**Protein disulfide-isomerase (LOC100785630), Glycine max [I1LQV6]**

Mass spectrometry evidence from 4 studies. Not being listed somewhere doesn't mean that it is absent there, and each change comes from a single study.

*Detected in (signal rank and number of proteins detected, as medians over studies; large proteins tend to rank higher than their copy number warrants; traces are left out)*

  seed: no. 1100 of 3500 (1 study)
  radicle: no. 1100 of 3100 (1 study)
  root: no. 2300 of 5500 (1 study)
  leaf: no. 4700 of 7200 (1 study)